Mouse plasma metabolites after 7 Gy gamma irradiation in iron-loaded mice, negative-ion LC-MS

Mice were first loaded with iron by intravenous iron dextran injections over two weeks. They then received 7 Gy of caesium-137 gamma radiation in two fractions three hours apart, the lowest dose in a series that damages the bone marrow. Heparinized plasma was taken four days later and compared with plasma from iron-loaded mice that were not irradiated.

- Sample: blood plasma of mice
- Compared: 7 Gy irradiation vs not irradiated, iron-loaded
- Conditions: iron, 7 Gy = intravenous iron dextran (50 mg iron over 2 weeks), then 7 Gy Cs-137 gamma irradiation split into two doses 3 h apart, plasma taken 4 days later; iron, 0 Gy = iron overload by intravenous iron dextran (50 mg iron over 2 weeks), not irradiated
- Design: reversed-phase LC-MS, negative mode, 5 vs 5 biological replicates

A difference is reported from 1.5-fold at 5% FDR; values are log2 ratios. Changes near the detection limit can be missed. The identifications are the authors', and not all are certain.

Of 78 compounds compared, none was higher and 1 lower in “iron, 7 Gy” than in “iron, 0 Gy”.

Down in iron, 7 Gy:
name	log2_fold_change
Uric acid	-1.2

Uric acid, a product of purine breakdown, is lower. In mice uric acid is normally further oxidized to allantoin by uricase.